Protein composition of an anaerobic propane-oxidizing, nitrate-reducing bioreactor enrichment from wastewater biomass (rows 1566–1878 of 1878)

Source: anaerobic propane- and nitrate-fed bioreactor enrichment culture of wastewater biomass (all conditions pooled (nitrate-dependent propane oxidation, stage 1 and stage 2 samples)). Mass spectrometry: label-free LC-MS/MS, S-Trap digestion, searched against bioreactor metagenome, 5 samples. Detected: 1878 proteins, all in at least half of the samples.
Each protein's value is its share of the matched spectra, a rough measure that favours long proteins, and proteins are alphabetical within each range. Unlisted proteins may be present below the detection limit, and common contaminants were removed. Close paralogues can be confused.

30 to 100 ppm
hypothetical protein (concoct_bins.tsv.003_00092); Leucine-, isoleucine-, valine-, threonine-, and alanine-binding protein (concoct_bins.tsv.003_00952); hypothetical protein (concoct_bins.tsv.003_02952); hypothetical protein (concoct_bins.tsv.003_03347); hypothetical protein (concoct_bins.tsv.005_01631); Periplasmic nitrate reductase (concoct_bins.tsv.005_03277); RNA polymerase sigma factor RpoD (concoct_bins.tsv.005_03484); 30S ribosomal protein S1 (concoct_bins.tsv.005_03969); hypothetical protein (concoct_bins.tsv.005_04182); hypothetical protein (concoct_bins.tsv.005_04820); hypothetical protein (concoct_bins.tsv.005_06761); Glutaredoxin 4 (concoct_bins.tsv.005_07600); hypothetical protein (concoct_bins.tsv.005_08647); hypothetical protein (concoct_bins.tsv.005_08794); hypothetical protein (concoct_bins.tsv.005_10831); hypothetical protein (concoct_bins.tsv.005_11217); hypothetical protein (concoct_bins.tsv.007_02806); hypothetical protein (concoct_bins.tsv.019_01824); hypothetical protein (concoct_bins.tsv.019_04111); Flagellum site-determining protein YlxH (concoct_bins.tsv.026_00012); ATP-dependent protease ATPase subunit ClpY (concoct_bins.tsv.026_00039); hypothetical protein (concoct_bins.tsv.026_00079); hypothetical protein (concoct_bins.tsv.026_00195); hypothetical protein (concoct_bins.tsv.026_00307); Magnesium transporter MgtE (concoct_bins.tsv.026_00342); Carbamoyl-phosphate synthase large chain (concoct_bins.tsv.026_00377); Putative acetolactate synthase small subunit (concoct_bins.tsv.026_00605); hypothetical protein (concoct_bins.tsv.026_00608).
50S ribosomal protein L2 (concoct_bins.tsv.026_00690); Stage 0 sporulation protein J (concoct_bins.tsv.026_00995); hypothetical protein (concoct_bins.tsv.026_01053); UDP-2,3-diacetamido-2,3-dideoxy-D-glucuronate 2-epimerase (concoct_bins.tsv.026_01072); UDP-N-acetyl-D-glucosamine 6-dehydrogenase (concoct_bins.tsv.026_01078); Putative sugar phosphate isomerase YwlF (concoct_bins.tsv.026_01152); ATP synthase epsilon chain (concoct_bins.tsv.026_01167); Phosphoglucosamine mutase (concoct_bins.tsv.026_01284); hypothetical protein (concoct_bins.tsv.026_01292); hypothetical protein (concoct_bins.tsv.026_01308); hypothetical protein (concoct_bins.tsv.026_01330); 26 kDa periplasmic immunogenic protein (concoct_bins.tsv.026_01349); Branched-chain-amino-acid aminotransferase (concoct_bins.tsv.026_01558); hypothetical protein (concoct_bins.tsv.026_01589); hypothetical protein (concoct_bins.tsv.026_01606); Cytochrome c-type biogenesis protein CcmF (concoct_bins.tsv.026_01701); hypothetical protein (concoct_bins.tsv.026_01804); Flavin prenyltransferase UbiX (concoct_bins.tsv.026_01825); Oligopeptide-binding protein AppA (concoct_bins.tsv.026_01921); Arginase (concoct_bins.tsv.026_01931); Glutamyl-tRNA(Gln) amidotransferase subunit A (concoct_bins.tsv.026_01934); NADH-quinone oxidoreductase subunit L (concoct_bins.tsv.026_01974); hypothetical protein (concoct_bins.tsv.026_02043); Bifunctional homocysteine S-methyltransferase/5,10-methylenetetrahydrofolate reductase (concoct_bins.tsv.026_02074); Hydroxyacylglutathione hydrolase GloC (concoct_bins.tsv.026_02085); L-threonine 3-dehydrogenase (concoct_bins.tsv.026_02205); Bifunctional protein FolD (concoct_bins.tsv.026_02229); Stage IV sporulation protein A (concoct_bins.tsv.026_02299).
concoct_bins.tsv.026_02351; hypothetical protein (concoct_bins.tsv.026_02352); Aspartate-semialdehyde dehydrogenase (concoct_bins.tsv.026_02475); 30S ribosomal protein S15 (concoct_bins.tsv.026_02492); Inositol 2-dehydrogenase/D-chiro-inositol 3-dehydrogenase (concoct_bins.tsv.030_sub_00051); hypothetical protein (concoct_bins.tsv.030_sub_01312); hypothetical protein (concoct_bins.tsv.030_sub_01470); hypothetical protein (concoct_bins.tsv.030_sub_01810); hypothetical protein (concoct_bins.tsv.030_sub_02767); hypothetical protein (concoct_bins.tsv.030_sub_02799); hypothetical protein (concoct_bins.tsv.030_sub_03004); hypothetical protein (concoct_bins.tsv.030_sub_04055); hypothetical protein (concoct_bins.tsv.030_sub_05249); Aldose 1-epimerase (concoct_bins.tsv.030_sub_05363); hypothetical protein (concoct_bins.tsv.038_02376); hypothetical protein (concoct_bins.tsv.038_04020); hypothetical protein (concoct_bins.tsv.038_05186); hypothetical protein (concoct_bins.tsv.053_00010); Plastocyanin (concoct_bins.tsv.053_00013); Dihydrolipoyl dehydrogenase (concoct_bins.tsv.053_00186); 30S ribosomal protein S5 (concoct_bins.tsv.053_00811); hypothetical protein (concoct_bins.tsv.053_00922); hypothetical protein (concoct_bins.tsv.053_01057); Branched-chain-amino-acid aminotransferase (concoct_bins.tsv.053_01376); hypothetical protein (concoct_bins.tsv.053_01485); Aspartate aminotransferase (concoct_bins.tsv.053_01558); hypothetical protein (concoct_bins.tsv.053_01561); hypothetical protein (concoct_bins.tsv.053_01680).
Ribosome hibernation promotion factor (concoct_bins.tsv.053_01754); hypothetical protein (concoct_bins.tsv.053_02169); hypothetical protein (concoct_bins.tsv.053_02183); hypothetical protein (concoct_bins.tsv.053_02404); Protein RecA (concoct_bins.tsv.054_01411); hypothetical protein (concoct_bins.tsv.054_02146); hypothetical protein (concoct_bins.tsv.054_02246); TonB-dependent receptor SusC (concoct_bins.tsv.055_01565); hypothetical protein (concoct_bins.tsv.055_06594); Nucleoside diphosphate kinase (concoct_bins.tsv.071_sub_00301); Valine--tRNA ligase (concoct_bins.tsv.101_00033); hypothetical protein (concoct_bins.tsv.101_00055); Aspartate 1-decarboxylase (concoct_bins.tsv.101_00125); L-Rhamnulokinase (concoct_bins.tsv.101_00159); hypothetical protein (concoct_bins.tsv.101_00178); hypothetical protein (concoct_bins.tsv.101_00290); hypothetical protein (concoct_bins.tsv.101_00487); hypothetical protein (concoct_bins.tsv.101_00568); Probable cytosol aminopeptidase (concoct_bins.tsv.101_00576); Peptidase T (concoct_bins.tsv.101_00617); Vegetative protein 296 (concoct_bins.tsv.101_00633); Thermostable carboxypeptidase 1 (concoct_bins.tsv.101_00642); Methylmalonyl-CoA mutase (concoct_bins.tsv.101_00790); Aldo-keto reductase IolS (concoct_bins.tsv.101_00813); 2-oxoglutarate carboxylase small subunit (concoct_bins.tsv.101_00864); hypothetical protein (concoct_bins.tsv.101_00887); Cytidylate kinase (concoct_bins.tsv.101_01089); PEP-dependent dihydroxyacetone kinase, ADP-binding subunit DhaL (concoct_bins.tsv.101_01185).
Anaerobic glycerol-3-phosphate dehydrogenase subunit C (concoct_bins.tsv.101_01189); Protein/nucleic acid deglycase 2 (concoct_bins.tsv.101_01192); Methylglyoxal synthase (concoct_bins.tsv.101_01233); 6-phosphogluconate dehydrogenase, decarboxylating (concoct_bins.tsv.101_01234); hypothetical protein (concoct_bins.tsv.101_01242); hypothetical protein (concoct_bins.tsv.101_01303); L-threonine 3-dehydrogenase (concoct_bins.tsv.101_01403); 2-oxoglutarate oxidoreductase subunit KorA (concoct_bins.tsv.101_01439); Proline--tRNA ligase (concoct_bins.tsv.101_01561); Uracil phosphoribosyltransferase (concoct_bins.tsv.101_01684); Elongation factor G (concoct_bins.tsv.101_01837); 30S ribosomal protein S3 (concoct_bins.tsv.101_01846); 50S ribosomal protein L16 (concoct_bins.tsv.101_01847); 30S ribosomal protein S9 (concoct_bins.tsv.101_01870); Fatty acid oxidation complex subunit alpha (concoct_bins.tsv.101_01903); L-glyceraldehyde 3-phosphate reductase (concoct_bins.tsv.101_01913); Spermidine/putrescine import ATP-binding protein PotA (concoct_bins.tsv.101_01942); Protein YghO (concoct_bins.tsv.101_01980); 2-succinyl-6-hydroxy-2,4-cyclohexadiene-1-carboxylate synthase (concoct_bins.tsv.101_02164); hypothetical protein (concoct_bins.tsv.101_02311); hypothetical protein (concoct_bins.tsv.101_02319); hypothetical protein (concoct_bins.tsv.101_02337); Probable glycine dehydrogenase (decarboxylating) subunit 2 (concoct_bins.tsv.101_02420); hypothetical protein (concoct_bins.tsv.101_02471); Acetyl-CoA:oxalate CoA-transferase (concoct_bins.tsv.101_02474); hypothetical protein (concoct_bins.tsv.101_02643); hypothetical protein (concoct_bins.tsv.101_02664); Cytidylate kinase (concoct_bins.tsv.101_02673).
hypothetical protein (concoct_bins.tsv.101_02848); hypothetical protein (concoct_bins.tsv.101_02982); hypothetical protein (concoct_bins.tsv.101_02999); hypothetical protein (concoct_bins.tsv.101_03067); hypothetical protein (concoct_bins.tsv.101_03104); Probable ferredoxin/ferredoxin--NADP reductase (concoct_bins.tsv.101_03171); Multiple sugar-binding periplasmic protein SbpA (concoct_bins.tsv.101_03305); Glutamine--tRNA ligase (concoct_bins.tsv.101_03474); 50S ribosomal protein L9 (concoct_bins.tsv.101_03522); Cell shape-determining protein MreB (concoct_bins.tsv.101_03653); hypothetical protein (concoct_bins.tsv.101_03657); Inosine-5'-monophosphate dehydrogenase (concoct_bins.tsv.101_03740); D-alanine--D-alanine ligase (concoct_bins.tsv.101_03808); hypothetical protein (concoct_bins.tsv.101_03809); hypothetical protein (concoct_bins.tsv.101_03873); hypothetical protein (concoct_bins.tsv.101_04114); 2-haloacrylate reductase (concoct_bins.tsv.101_04193); hypothetical protein (concoct_bins.tsv.106_01441); hypothetical protein (concoct_bins.tsv.106_02633); hypothetical protein (concoct_bins.tsv.106_02648); hypothetical protein (concoct_bins.tsv.106_02893); hypothetical protein (concoct_bins.tsv.135_00143); hypothetical protein (concoct_bins.tsv.135_01495); hypothetical protein (concoct_bins.tsv.139_sub_00168); hypothetical protein (concoct_bins.tsv.139_sub_00325); hypothetical protein (concoct_bins.tsv.139_sub_00416); hypothetical protein (concoct_bins.tsv.139_sub_02133); hypothetical protein (concoct_bins.tsv.139_sub_02891).
hypothetical protein (concoct_bins.tsv.139_sub_03394); Ribosome hibernation promotion factor (concoct_bins.tsv.146_02682); hypothetical protein (maxbin_bins.tsv.017_00740); hypothetical protein (maxbin_bins.tsv.017_01407); hypothetical protein (maxbin_bins.tsv.017_01677); Vitamin B12 transporter BtuB (maxbin_bins.tsv.031_00784); Type 3 secretion system secretin (maxbin_bins.tsv.038_00113); Selenocysteine-containing peroxiredoxin PrxU (maxbin_bins.tsv.042_sub_00345); hypothetical protein (maxbin_bins.tsv.042_sub_00587); hypothetical protein (maxbin_bins.tsv.042_sub_00885); 3-isopropylmalate dehydratase large subunit (maxbin_bins.tsv.042_sub_01361); Ribose import binding protein RbsB (maxbin_bins.tsv.042_sub_01979); hypothetical protein (maxbin_bins.tsv.042_sub_02660); Ferritin BfrB (maxbin_bins.tsv.042_sub_03007); Dihydrolipoyl dehydrogenase (maxbin_bins.tsv.042_sub_03200); ATP synthase subunit b (maxbin_bins.tsv.042_sub_03469); hypothetical protein (maxbin_bins.tsv.066_sub_02247); hypothetical protein (maxbin_bins.tsv.086_sub_01745); hypothetical protein (maxbin_bins.tsv.086_sub_01818); hypothetical protein (maxbin_bins.tsv.086_sub_02015); hypothetical protein (maxbin_bins.tsv.086_sub_02061); Uncharacterized protein PA14_02130 (maxbin_bins.tsv.086_sub_02108); DNA-binding protein HU-beta (maxbin_bins.tsv.086_sub_02926); hypothetical protein (maxbin_bins.tsv.086_sub_03805); hypothetical protein (metabat_bins_2.tsv.223_04596); hypothetical protein (metabat_bins_2.tsv.223_06442); hypothetical protein (metabat_bins_2.tsv.223_09062); hypothetical protein (metabat_bins_sens.tsv.055_00808).
hypothetical protein (metabat_bins_sens.tsv.055_01783); hypothetical protein (metabat_bins_sens.tsv.055_01949); hypothetical protein (metabat_bins_sens.tsv.055_02424); hypothetical protein (metabat_bins_sens.tsv.055_03341); hypothetical protein (metabat_bins_sens.tsv.055_03567); hypothetical protein (metabat_bins_sens.tsv.055_05202); hypothetical protein (metabat_bins_sens.tsv.055_05700); hypothetical protein (metabat_bins_sens.tsv.055_05963); Peptidoglycan-associated lipoprotein (metabat_bins_sens.tsv.074_03132); Lactate-binding periplasmic protein TTHA0766 (metabat_bins_sens.tsv.082_05507); hypothetical protein (metabat_bins_sens.tsv.116_sub_01698); NDMA-dependent alcohol dehydrogenase (metabat_bins_sens.tsv.116_sub_02450); hypothetical protein (metabat_bins_sens.tsv.116_sub_03417); CRP-like cAMP-activated global transcriptional regulator (metabat_bins_sspec.tsv.107_00970); A-adding tRNA nucleotidyltransferase (metabat_bins_sspec.tsv.107_01229); Glutathione-binding protein GsiB (metabat_bins_sspec.tsv.107_01740); Riboflavin-binding protein RibY (metabat_bins_sspec.tsv.107_02024); Respiratory nitrate reductase 1 alpha chain (metabat_bins_sspec.tsv.107_02510); hypothetical protein (metabat_bins_sspec.tsv.107_02746); Membrane lipoprotein TmpC (metabat_bins_sspec.tsv.152_02083); hypothetical protein (rosella_bins.tsv.029_01294); Heme-binding protein A (rosella_bins.tsv.029_01457); Superoxide dismutase (rosella_bins.tsv.029_02448); hypothetical protein (rosella_bins.tsv.029_02825); hypothetical protein (rosella_bins.tsv.029_03703); hypothetical protein (rosella_bins.tsv.029_04064); Pyruvate, phosphate dikinase (rosella_bins.tsv.029_04235); hypothetical protein (rosella_bins.tsv.029_04617).
hypothetical protein (rosella_bins.tsv.041_04237); Type 3 secretion system secretin (rosella_bins.tsv.041_05916); Malate dehydrogenase (rosella_bins.tsv.057_sub_00175); Long-chain-fatty-acid--CoA ligase (rosella_bins.tsv.057_sub_00551); hypothetical protein (rosella_bins.tsv.057_sub_00924); hypothetical protein (rosella_bins.tsv.057_sub_01106); Nitrous-oxide reductase (rosella_bins.tsv.057_sub_03327); hypothetical protein (rosella_bins.tsv.057_sub_04097); hypothetical protein (rosella_bins.tsv.057_sub_04167); hypothetical protein (unbin_00414); hypothetical protein (unbin_05404); Type 3 secretion system secretin (unbin_110376); Probable deoxycholate-binding periplasmic protein YgiS (unbin_123362); Peptidoglycan-associated lipoprotein (unbin_131295); Spore protein SP21 (unbin_147808); Leucine-specific-binding protein (unbin_161835); 3-deoxy-D-manno-octulosonate 8-phosphate phosphatase KdsC (unbin_165375); hypothetical protein (unbin_169258); hypothetical protein (unbin_184569); Leu/Ile/Val-binding protein homolog 3 (unbin_184577); Probable D,D-dipeptide-binding periplasmic protein DdpA (unbin_186728); hypothetical protein (unbin_215290); Methylmalonyl-CoA mutase (unbin_27004); hypothetical protein (unbin_270706); 2-hydroxyisocaproyl-CoA dehydratase activator (unbin_36079); hypothetical protein (unbin_361436); hypothetical protein (unbin_365810); Oligopeptide-binding protein AppA (unbin_367551).
Purine-binding protein BAB2_0673 (unbin_373067); hypothetical protein (unbin_373126); hypothetical protein (unbin_383402); hypothetical protein (unbin_443135); D-erythrose-4-phosphate dehydrogenase (unbin_456436); hypothetical protein (unbin_460199); Leucine-, isoleucine-, valine-, threonine-, and alanine-binding protein (unbin_466771); Carbamate kinase 1 (unbin_61032); hypothetical protein (unbin_69740); hypothetical protein (unbin_88426); hypothetical protein (unbin_90958); hypothetical protein (vamb_bins.tsv.100_00342); 30S ribosomal protein S7 (vamb_bins.tsv.100_00546); hypothetical protein (vamb_bins.tsv.100_00971); hypothetical protein (vamb_bins.tsv.100_01147); Aspartate aminotransferase (vamb_bins.tsv.100_01222); Phosphoserine aminotransferase (vamb_bins.tsv.100_01381); hypothetical protein (vamb_bins.tsv.100_01496); hypothetical protein (vamb_bins.tsv.100_01826); Dipeptidyl aminopeptidase 4 (vamb_bins.tsv.100_01846); Type 3 secretion system secretin (vamb_bins.tsv.100_02038); Dipeptidyl aminopeptidase BII (vamb_bins.tsv.100_02135); hypothetical protein (vamb_bins.tsv.100_02239); Beta-barrel assembly-enhancing protease (vamb_bins.tsv.100_02508); Malate dehydrogenase (vamb_bins.tsv.100_02564); Cytosol non-specific dipeptidase (vamb_bins.tsv.100_03081); Putative outer membrane protein NMB0088 (vamb_bins.tsv.100_03263); hypothetical protein (vamb_bins.tsv.100_03334).
Peptidoglycan-associated lipoprotein (vamb_bins.tsv.210_03271); hypothetical protein (vamb_bins.tsv.271_sub_00147); 8-oxoguanine deaminase (vamb_bins.tsv.271_sub_00193); Uncharacterized protein Rv1829 (vamb_bins.tsv.271_sub_00217); Carbon dioxide concentrating mechanism protein CcmL (vamb_bins.tsv.271_sub_00498); hypothetical protein (vamb_bins.tsv.271_sub_00526); NADH-quinone oxidoreductase subunit 4 (vamb_bins.tsv.271_sub_00644); Oligoendopeptidase F, plasmid (vamb_bins.tsv.271_sub_01063); 3-oxoacyl-[acyl-carrier-protein] synthase 2 (vamb_bins.tsv.271_sub_01078); Response regulator MprA (vamb_bins.tsv.271_sub_01140); L-glyceraldehyde 3-phosphate reductase (vamb_bins.tsv.271_sub_01390); Polyribonucleotide nucleotidyltransferase (vamb_bins.tsv.271_sub_01551); Transaldolase (vamb_bins.tsv.271_sub_01728); NADH-quinone oxidoreductase subunit C/D (vamb_bins.tsv.271_sub_01990); Ornithine aminotransferase (vamb_bins.tsv.271_sub_02007); Putative aminopeptidase YsdC (vamb_bins.tsv.271_sub_02020); Isoaspartyl peptidase (vamb_bins.tsv.271_sub_02313); hypothetical protein (vamb_bins.tsv.271_sub_02362); Uncharacterized protein Rv1488 (vamb_bins.tsv.271_sub_02407); 50S ribosomal protein L30 (vamb_bins.tsv.271_sub_02645); 30S ribosomal protein S17 (vamb_bins.tsv.271_sub_02654); hypothetical protein (vamb_bins.tsv.271_sub_02655); Acyl-CoA dehydrogenase (vamb_bins.tsv.271_sub_02802); hypothetical protein (vamb_bins.tsv.271_sub_02805); hypothetical protein (vamb_bins.tsv.271_sub_02958); tRNA(fMet)-specific endonuclease VapC (vamb_bins.tsv.271_sub_03028); 4-methylaminobutanoate oxidase (formaldehyde-forming) (vamb_bins.tsv.271_sub_03255); Inosose dehydratase (vamb_bins.tsv.271_sub_03333).
hypothetical protein (vamb_bins.tsv.271_sub_03343); hypothetical protein (vamb_bins.tsv.271_sub_03390); 50S ribosomal protein L10 (vamb_bins.tsv.271_sub_03437); 50S ribosomal protein L7/L12 (vamb_bins.tsv.271_sub_03438); hypothetical protein (vamb_bins.tsv.271_sub_03512).